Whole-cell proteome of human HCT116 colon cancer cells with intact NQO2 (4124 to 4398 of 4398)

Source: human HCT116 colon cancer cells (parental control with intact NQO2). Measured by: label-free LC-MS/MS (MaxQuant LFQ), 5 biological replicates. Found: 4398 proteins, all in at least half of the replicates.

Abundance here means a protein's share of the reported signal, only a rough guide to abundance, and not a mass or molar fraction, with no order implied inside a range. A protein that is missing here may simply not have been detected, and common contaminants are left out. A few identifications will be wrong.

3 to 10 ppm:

| gene name | name |
| --- | --- |
| ALG1 | Chitobiosyldiphosphodolichol beta-mannosyltransferase |
| ARFGEF1 | Brefeldin A-inhibited guanine nucleotide-exchange protein 1 |
| ARHGAP35 | Rho GTPase-activating protein 35 |
| ARL2 | ADP-ribosylation factor-like protein 2 |
| ARPIN | Arpin |
| ATP13A3 | Polyamine-transporting ATPase 13A3 |
| ATP6AP2 | Renin receptor |
| ATPAF1 | ATP synthase mitochondrial F1 complex assembly factor 1 |
| BECN1 | Beclin-1 |
| CAAP1 | Caspase activity and apoptosis inhibitor 1 |
| CCNL1 | Cyclin-L1 |
| CHRAC1 | Chromatin accessibility complex protein 1 |
| CIBAR1 | CBY1-interacting BAR domain-containing protein 1 |
| CIP2A | Protein CIP2A |
| CLDN3/CLDN4/CLDN9/… | Claudin-3 |
| CLK3 | Dual specificity protein kinase CLK3 |
| DCAF16 | DDB1- and CUL4-associated factor 16 |
| DDX11/DDX11L8/DDX12P | ATP-dependent DNA helicase DDX11 |
| DERL1 | Derlin-1 |
| DHX32 | Putative pre-mRNA-splicing factor ATP-dependent RNA helicase DHX32 |
| DLGAP4 | Disks large-associated protein 4 |
| DOCK6 | Dedicator of cytokinesis protein 6 |
| DUS2 | tRNA-dihydrouridine(20) synthase [NAD(P)+]-like |
| DUSP9 | Dual specificity protein phosphatase 9 |
| ECE1 | Endothelin-converting enzyme 1 |
| EPS8L1 | Epidermal growth factor receptor kinase substrate 8-like protein 1 |
| EXOC2 | Exocyst complex component 2 |
| FAM83F | Protein FAM83F |
| FCHO2 | F-BAR domain only protein 2 |
| FGFR1OP2 | FGFR1 oncogene partner 2 |
| FLOT2 | Flotillin-2 |
| FYCO1 | FYVE and coiled-coil domain-containing protein 1 |
| GPX8 | Probable glutathione peroxidase 8 |
| GRPEL2 | GrpE protein homolog 2, mitochondrial |
| GUF1 | Translation factor GUF1, mitochondrial |
| HECTD3 | E3 ubiquitin-protein ligase HECTD3 |
| IBA57 | Iron-sulfur cluster assembly factor IBA57, mitochondrial |
| IFT74 | Intraflagellar transport protein 74 homolog |
| JUNB | Transcription factor JunB |
| KANK2 | KN motif and ankyrin repeat domain-containing protein 2 |
| L1CAM | Neural cell adhesion molecule L1 |
| MAN1A2 | Mannosyl-oligosaccharide 1,2-alpha-mannosidase IB |
| MAPK9/MAPK10 | Mitogen-activated protein kinase 9 |
| MCAM | Cell surface glycoprotein MUC18 |
| MED24 | Mediator of RNA polymerase II transcription subunit 24 |
| MID1 | E3 ubiquitin-protein ligase Midline-1 |
| MRPS18C | Small ribosomal subunit protein bS18m |
| MTA3 | Metastasis-associated protein MTA3 |
| NAGLU | Alpha-N-acetylglucosaminidase |
| NAT1 | Arylamine N-acetyltransferase 1 |
| NCDN | Neurochondrin |
| NCS1 | Neuronal calcium sensor 1 |
| NUDT2 | Bis(5'-nucleosyl)-tetraphosphatase [asymmetrical] |
| ORMDL3/ORMDL1/ORMDL2 | ORM1-like protein 3 |
| PALM | Paralemmin-1 |
| PHLDA1 | Pleckstrin homology-like domain family A member 1 |
| PIK3C3 | Phosphatidylinositol 3-kinase catalytic subunit type 3 |
| PLSCR1 | Phospholipid scramblase 1 |
| POLD3 | DNA polymerase delta subunit 3 |
| POMK | Protein O-mannose kinase |
| PSMG3 | Proteasome assembly chaperone 3 |
| PSTPIP2 | Proline-serine-threonine phosphatase-interacting protein 2 |
| RBCK1 | RanBP-type and C3HC4-type zinc finger-containing protein 1 |
| REPIN1 | DNA-binding protein REPIN1 |
| RRP7A | Ribosomal RNA-processing protein 7 homolog A |
| SDR39U1 | Epimerase family protein SDR39U1 |
| SEC14L4 | SEC14-like protein 4 |
| SERPINE2 | Glia-derived nexin |
| SIRPA | Tyrosine-protein phosphatase non-receptor type substrate 1 |
| SLC20A2 | Sodium-dependent phosphate transporter 2 |
| SMC5 | Structural maintenance of chromosomes protein 5 |
| SMG1 | Serine/threonine-protein kinase SMG1 |
| SNX18 | Sorting nexin-18 |
| SYVN1 | E3 ubiquitin-protein ligase synoviolin |
| TBPL1 | TATA box-binding protein-like 1 |
| TNFAIP8 | Tumor necrosis factor alpha-induced protein 8 |
| TPRG1L | Tumor protein p63-regulated gene 1-like protein |
| TSEN15 | tRNA-splicing endonuclease subunit Sen15 |
| TSEN54 | tRNA-splicing endonuclease subunit Sen54 |
| TWNK | Twinkle mtDNA helicase |
| UQCC1 | Ubiquinol-cytochrome c reductase complex assembly factor 1 |
| URI1 | Unconventional prefoldin RPB5 interactor 1 |
| USP32 | Ubiquitin carboxyl-terminal hydrolase 32 |
| VTI1B | Vesicle transport through interaction with t-SNAREs homolog 1B |
| WDR48 | WD repeat-containing protein 48 |
| WIPI1 | WD repeat domain phosphoinositide-interacting protein 1 |
| ZNF451 | E3 SUMO-protein ligase ZNF451 |
| ZNHIT6 | Box C/D snoRNA protein 1 |
| ZWILCH | Protein zwilch homolog |

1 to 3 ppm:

| gene | protein name |
| --- | --- |
| ACAA2 | 3-ketoacyl-CoA thiolase, mitochondrial |
| ACAD10 | Acyl-CoA dehydrogenase family member 10 |
| ACBD5 | Acyl-CoA-binding domain-containing protein 5 |
| ACBD6 | Acyl-CoA-binding domain-containing protein 6 |
| ACTR8 | Actin-related protein 8 |
| ANAPC4 | Anaphase-promoting complex subunit 4 |
| ARAF/BRAF | Serine/threonine-protein kinase A-Raf |
| ARB2A | Cotranscriptional regulator ARB2A |
| ARFGAP3 | ADP-ribosylation factor GTPase-activating protein 3 |
| ARHGAP45 | Rho GTPase-activating protein 45 |
| ATXN7L3B | Ataxin-7-like protein 3B |
| AUH | Methylglutaconyl-CoA hydratase, mitochondrial |
| BRAP | BRCA1-associated protein |
| C2CD5 | C2 domain-containing protein 5 |
| C3orf38 | Uncharacterized protein C3orf38 |
| CACNA2D2/CACNA2D1 | Voltage-dependent calcium channel subunit alpha-2/delta-2 |
| CAPN7 | Calpain-7 |
| CCDC186 | Coiled-coil domain-containing protein 186 |
| CHMP3 | Charged multivesicular body protein 3 |
| CHURC1 | Protein Churchill |
| CNOT4 | CCR4-NOT transcription complex subunit 4 |
| CNOT6L/CNOT6 | CCR4-NOT transcription complex subunit 6-like |
| CNOT9 | CCR4-NOT transcription complex subunit 9 |
| COL6A1 | Collagen alpha-1(VI) chain |
| COQ3 | Ubiquinone biosynthesis O-methyltransferase, mitochondrial |
| CSNK1G3/CSNK1G2 | Casein kinase I isoform gamma-3 |
| CTPS2 | CTP synthase 2 |
| CWC25 | Pre-mRNA-splicing factor CWC25 homolog |
| CYB5A | Cytochrome b5 |
| DCTN5 | Dynactin subunit 5 |
| DNAH14 | Dynein axonemal heavy chain 14 |
| DNAJC17 | DnaJ homolog subfamily C member 17 |
| DTNB/DTNA | Dystrobrevin beta |
| DUSP12 | Dual specificity protein phosphatase 12 |
| DYM | Dymeclin |
| E2F4 | Transcription factor E2F4 |
| EAF1 | ELL-associated factor 1 |
| EI24 | Etoposide-induced protein 2.4 homolog |
| ENOSF1 | Mitochondrial enolase superfamily member 1 |
| ENPP4 | Bis(5'-adenosyl)-triphosphatase ENPP4 |
| EOGT | EGF domain-specific O-linked N-acetylglucosamine transferase |
| EPHB4/EPHB3 | Ephrin type-B receptor 4 |
| FAM177A1 | Protein FAM177A1 |
| FAM83D | Protein FAM83D |
| FNBP1 | Formin-binding protein 1 |
| FSD1 | Fibronectin type III and SPRY domain-containing protein 1 |
| GALNT12/GALNT4 | Polypeptide N-acetylgalactosaminyltransferase 12 |
| GATC | Glutamyl-tRNA(Gln) amidotransferase subunit C, mitochondrial |
| GCA | Grancalcin |
| GDAP1 | Ganglioside-induced differentiation-associated protein 1 |
| GEMIN2 | Gem-associated protein 2 |
| GGA2 | ADP-ribosylation factor-binding protein GGA2 |
| GLTP | Glycolipid transfer protein |
| GPAA1 | GPI-anchor transamidase component GPAA1 |
| GPT2/GPT | Alanine aminotransferase 2 |
| GRB7 | Growth factor receptor-bound protein 7 |
| GSE1 | Genetic suppressor element 1 |
| GSTT2B/GSTT2 | Glutathione S-transferase theta-2B |
| GTF2H4 | General transcription factor IIH subunit 4 |
| HAUS4 | HAUS augmin-like complex subunit 4 |
| HERC5 | E3 ISG15--protein ligase HERC5 |
| HLA-E | HLA class I histocompatibility antigen, alpha chain E |
| HPS5 | BLOC-2 complex member HPS5 |
| IFT172 | Intraflagellar transport protein 172 homolog |
| INTS8 | Integrator complex subunit 8 |
| IREB2 | Iron-responsive element-binding protein 2 |
| ISCA2 | Iron-sulfur cluster assembly 2 homolog, mitochondrial |
| JMJD1C | Probable JmjC domain-containing histone demethylation protein 2C |
| KIAA0319L | Dyslexia-associated protein KIAA0319-like protein |
| KIF15 | Kinesin-like protein KIF15 |
| KIF3A | Kinesin-like protein KIF3A |
| KLC4 | Kinesin light chain 4 |
| KLHL42 | Kelch-like protein 42 |
| LPCAT2 | Lysophosphatidylcholine acyltransferase 2 |
| LRRC42 | Leucine-rich repeat-containing protein 42 |
| LRRFIP2 | Leucine-rich repeat flightless-interacting protein 2 |
| MAP3K7 | Mitogen-activated protein kinase kinase kinase 7 |
| MAP4K2 | Mitogen-activated protein kinase kinase kinase kinase 2 |
| MCRIP2 | MAPK regulated corepressor interacting protein 2 |
| MFSD10 | Major facilitator superfamily domain-containing protein 10 |
| MMTAG2 | Multiple myeloma tumor-associated protein 2 |
| MRC2 | C-type mannose receptor 2 |
| MST1R | Macrophage-stimulating protein receptor |
| MSTO1 | Protein misato homolog 1 |
| MT-CYB | Cytochrome b |
| MTMR6 | Phosphatidylinositol-3,5-bisphosphate 3-phosphatase MTMR6 |
| NAV1 | Neuron navigator 1 |
| NCOA3 | Nuclear receptor coactivator 3 |
| NDUFB7 | NADH dehydrogenase [ubiquinone] 1 beta subcomplex subunit 7 |
| NPRL3 | GATOR1 complex protein NPRL3 |
| NSD3 | Histone-lysine N-methyltransferase NSD3 |
| NSMCE2 | E3 SUMO-protein ligase NSE2 |
| NSMCE4A | Non-structural maintenance of chromosomes element 4 homolog A |
| ODR4 | Protein odr-4 homolog |
| OSBPL2 | Oxysterol-binding protein-related protein 2 |
| OTUD7B | OTU domain-containing protein 7B |
| PARG | Poly(ADP-ribose) glycohydrolase |
| PBXIP1 | Pre-B-cell leukemia transcription factor-interacting protein 1 |
| PEX3 | Peroxisomal biogenesis factor 3 |
| PHAF1 | Phagosome assembly factor 1 |
| PHF2 | Lysine-specific demethylase PHF2 |
| PHLDB1 | Pleckstrin homology-like domain family B member 1 |
| PIGK | GPI-anchor transamidase |
| PMF1 | Polyamine-modulated factor 1 |
| PNPLA2 | Patatin-like phospholipase domain-containing protein 2 |
| POGLUT2 | Protein O-glucosyltransferase 2 |
| POLE2 | DNA polymerase epsilon subunit 2 |
| POLR2D | DNA-directed RNA polymerase II subunit RPB4 |
| POLR2J3/POLR2J2/POLR2J | DNA-directed RNA polymerase II subunit RPB11-b2 |
| PPP1R21 | Protein phosphatase 1 regulatory subunit 21 |
| PPP2R5E | Serine/threonine-protein phosphatase 2A 56 kDa regulatory subunit epsilon isoform |
| PROSER2 | Proline and serine-rich protein 2 |
| PRPF18 | Pre-mRNA-splicing factor 18 |
| PRRC2B | Protein PRRC2B |
| PSMC3IP | Homologous-pairing protein 2 homolog |
| PTGR3 | Prostaglandin reductase 3 |
| PTPRA | Receptor-type tyrosine-protein phosphatase alpha |
| PTRHD1 | Putative peptidyl-tRNA hydrolase PTRHD1 |
| Q6ZSR9 | Uncharacterized protein FLJ45252 |
| RAB23 | Ras-related protein Rab-23 |
| RASA1 | Ras GTPase-activating protein 1 |
| RECQL4 | ATP-dependent DNA helicase Q4 |
| RECQL5 | ATP-dependent DNA helicase Q5 |
| RELCH | RAB11-binding protein RELCH |
| RILPL1 | RILP-like protein 1 |
| RMND1 | Required for meiotic nuclear division protein 1 homolog |
| RNASET2 | Ribonuclease T2 |
| RNF10 | E3 ubiquitin-protein ligase RNF10 |
| RNF123 | E3 ubiquitin-protein ligase RNF123 |
| RRAGA/RRAGB | Ras-related GTP-binding protein A |
| RREB1 | Ras-responsive element-binding protein 1 |
| RWDD4 | RWD domain-containing protein 4 |
| SCAF1 | Splicing factor, arginine/serine-rich 19 |
| SCFD2 | Sec1 family domain-containing protein 2 |
| SDC4 | Syndecan-4 |
| SEC11C | Signal peptidase complex catalytic subunit SEC11C |
| SELENOK | Selenoprotein K |
| SEZ6L2 | Seizure 6-like protein 2 |
| SKA1 | SKA complex subunit 1 |
| SLC30A1 | Proton-coupled zinc antiporter SLC30A1 |
| SLMAP | Sarcolemmal membrane-associated protein |
| SPAG1 | Sperm-associated antigen 1 |
| SRR | Serine racemase |
| SRSF8 | Serine/arginine-rich splicing factor 8 |
| STBD1 | Starch-binding domain-containing protein 1 |
| STEEP1 | STING ER exit protein |
| STK3 | Serine/threonine-protein kinase 3 |
| STXBP3 | Syntaxin-binding protein 3 |
| SYNRG | Synergin gamma |
| TAF6 | Transcription initiation factor TFIID subunit 6 |
| TAF8 | Transcription initiation factor TFIID subunit 8 |
| TAF9/TAF9B | Transcription initiation factor TFIID subunit 9 |
| TBC1D22A | TBC1 domain family member 22A |
| TBCEL | Tubulin-specific chaperone cofactor E-like protein |
| THNSL1 | Threonine synthase-like 1 |
| TIMM17B | Mitochondrial import inner membrane translocase subunit Tim17-B |
| TIPIN | TIMELESS-interacting protein |
| TMEM161A | Transmembrane protein 161A |
| TMEM192 | Transmembrane protein 192 |
| TMEM201 | Transmembrane protein 201 |
| TMEM259 | Membralin |
| TMF1 | TATA element modulatory factor |
| TMTC3 | Protein O-mannosyl-transferase TMTC3 |
| TNFRSF10B | Tumor necrosis factor receptor superfamily member 10B |
| TNS4 | Tensin-4 |
| TRAPPC1 | Trafficking protein particle complex subunit 1 |
| TRAPPC6B | Trafficking protein particle complex subunit 6B |
| TRIM24 | Transcription intermediary factor 1-alpha |
| TRMT2A | tRNA (uracil-5-)-methyltransferase homolog A |
| TRMT61A | tRNA (adenine(58)-N(1))-methyltransferase catalytic subunit TRMT61A |
| TSSC4 | U5 small nuclear ribonucleoprotein TSSC4 |
| UBL7 | Ubiquitin-like protein 7 |
| URGCP | Up-regulator of cell proliferation |
| USP34 | Ubiquitin carboxyl-terminal hydrolase 34 |
| YTHDC2 | 3'-5' RNA helicase YTHDC2 |
| ZCCHC2 | Zinc finger CCHC domain-containing protein 2 |
| ZGPAT | Zinc finger CCCH-type with G patch domain-containing protein |
| ZNF281 | Zinc finger protein 281 |
| ZNF830 | Zinc finger protein 830 |

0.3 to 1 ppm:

| gene name | name |
| --- | --- |
| ARFRP1 | ADP-ribosylation factor-related protein 1 |
| KIF18A/KIF18B | Kinesin-like protein KIF18A |
| PALS1 | Protein PALS1 |
| SKI | Ski oncogene |
| SPECC1L | Cytospin-A |
| TBC1D8B | TBC1 domain family member 8B |
| VPS26C | Vacuolar protein sorting-associated protein 26C |